## Cecal content metabolites of SPF-colonized versus germ-free mice at 12 weeks

Mice carrying a complex specific-pathogen-free (SPF) gut microbiota were compared with germ-free mice of the same age. Both sexes were included and all animals ate the same autoclaved chow. Polar metabolites in cecal contents were measured by targeted HILIC LC-MS in negative mode.

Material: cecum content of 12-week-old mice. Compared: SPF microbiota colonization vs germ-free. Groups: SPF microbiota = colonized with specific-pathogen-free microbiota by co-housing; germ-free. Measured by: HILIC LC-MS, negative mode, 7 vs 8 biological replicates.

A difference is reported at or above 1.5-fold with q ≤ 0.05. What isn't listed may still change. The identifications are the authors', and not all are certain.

Of 114 compounds compared, 40 were higher and 36 lower in “SPF microbiota” than in “germ-free”.

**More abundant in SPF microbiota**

| metabolite | factor | consistent replicates |
| --- | --- | --- |
| 3-(2-Hydroxyphenyl)propanoic acid | 1400x | 7/7 |
| Succinic acid | 110x | 7/7 |
| Cholic acid | 99x | 7/7 |
| Nicotinic acid | 70x | 7/7 |
| N-Acetylglutamic acid | 55x | 7/7 |
| Maleic acid | 34x | 7/7 |
| Adenine | 27x | 7/7 |
| 4-Hydroxybenzoic acid | 19x | 7/7 |
| Pantothenic acid | 13x | 7/7 |
| N-Acetylaspartic acid | 11x | 7/7 |
| Glutaric acid | 9.5x | 7/7 |
| Hypoxanthine | 9.3x | 7/7 |
| Sabinic acid | 8.6x | 7/7 |
| N-Formylmethionine | 7.5x | 7/7 |
| N-Acetylphenylalanine | 7.3x | 7/7 |
| Urocanic acid | 7x | 7/7 |
| Uracil | 6.9x | 7/7 |
| Ketoleucine | 6.8x | 7/7 |
| Biotin | 6.6x | 7/7 |
| Citrulline | 6.1x | 7/7 |
| 2-Oxoglutaric acid | 5.9x | 7/7 |
| Fucose | 5.9x | 7/7 |
| N-Acetylleucine | 5.7x | 7/7 |
| 2,4-Dihydroxyacetophenone | 4.8x | 7/7 |
| 10-Hydroxydecanoic acid | 4.8x | 7/7 |
| Pimelic acid | 4.7x | 7/7 |
| Cortisol | 4.2x | 7/7 |
| TMP | 4.1x | 4/4 |
| 6-Hydroxynicotinic acid | 3.3x | 7/7 |
| Riboflavin | 3x | 7/7 |
| Adipic acid | 2.9x | 7/7 |
| 5-Hydroxylysine | 2.6x | 7/7 |
| 3-Dehydroshikimic acid | 2.2x | 7/7 |
| Gulonic acid gamma-lactone | 2.1x | 7/7 |
| N-Acetylglucosamine | 2x | 7/7 |
| Suberic acid | 2x | 7/7 |
| 4-Acetamidobutanoic acid | 2x | 6/7 |
| Guanine | 1.9x | 7/7 |
| Deoxycytidine | 1.7x | 6/7 |

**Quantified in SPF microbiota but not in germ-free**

| name | replicates detected |
| --- | --- |
| Chenodeoxycholic acid | 7/7 |

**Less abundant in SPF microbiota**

| name | factor | consistent replicates |
| --- | --- | --- |
| Allantoin | 220x | 7/7 |
| Stachyose | 68x | 6/6 |
| Raffinose | 63x | 7/7 |
| Asparagine | 51x | 7/7 |
| Sorbitol | 50x | 7/7 |
| Threonine | 44x | 7/7 |
| Arabitol | 41x | 7/7 |
| Histidine | 33x | 7/7 |
| Shikimic acid | 30x | 7/7 |
| Serine | 19x | 7/7 |
| Glutamine | 19x | 7/7 |
| Arginine | 12x | 7/7 |
| Glucuronic acid | 10x | 7/7 |
| Leucine | 8.7x | 7/7 |
| Glucosamine 6-phosphate | 8.6x | 6/6 |
| Ornithine | 8.3x | 7/7 |
| 4-Hydroxyproline | 7.8x | 7/7 |
| N-Acetylalanine | 7.3x | 7/7 |
| Ophthalmic acid | 7x | 7/7 |
| Uric acid | 5.8x | 7/7 |
| Methyl beta-D-galactoside | 5.7x | 7/7 |
| Trehalose | 5.5x | 7/7 |
| Lysine | 5.2x | 7/7 |
| N-Acetyltryptophan | 5x | 7/7 |
| Creatine | 4.9x | 7/7 |
| Corticosterone | 4.9x | 7/7 |
| Tryptophan | 4.5x | 7/7 |
| Guanosine | 4.4x | 7/7 |
| Alanine | 4.2x | 7/7 |
| Tyrosine | 4.1x | 7/7 |
| N-Acetylglucosaminylamine | 3.5x | 7/7 |
| Cytidine | 2.8x | 7/7 |
| Itaconic acid | 2.6x | 7/7 |
| Uridine | 2.5x | 7/7 |
| Methionine | 2.4x | 7/7 |
| 2,6-Diaminoheptanedioic acid | 1.6x | 7/7 |

3-(2-hydroxyphenyl)propanoic acid, a microbial phenolic metabolite, shows the largest rise, followed by succinate and free cholic acid. Dietary oligosaccharides, sugar alcohols, allantoin and many free amino acids fall sharply, as a dense microbial community consumes them.